Danio rerio hprt1 Hypoxanthine phosphoribosyltransferase

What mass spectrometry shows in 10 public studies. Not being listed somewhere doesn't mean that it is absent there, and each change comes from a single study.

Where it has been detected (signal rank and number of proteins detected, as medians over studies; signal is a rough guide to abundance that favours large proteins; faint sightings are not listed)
  PAC2 cells  #150 of 6400 (1 study)
  liver  #320 of 5200 (1 study)
  sperm  #490 of 4700 (1 study)
  ventricle  #640 of 5000 (1 study)
  eye  #840 of 2700 (1 study)
  heart  #620 of 1200 (1 study)
  atrium  #1300 of 5300 (1 study)
  larval trunk  #1700 of 5700 (1 study)
  endothelial cells  #1100 of 2000 (1 study)
  embryo  #1900 of 3800 (1 study)

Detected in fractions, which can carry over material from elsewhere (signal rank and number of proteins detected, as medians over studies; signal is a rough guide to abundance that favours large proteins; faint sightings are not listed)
  lens, nucleus  #360 of 1500 (1 study)
  lens, cortex  #480 of 1600 (1 study)

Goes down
  zebrafish PAC2 embryonic cell line cultured cells | day 28 (late stationary phase) vs day 4 (early exponential phase) | 1.9x (n=3)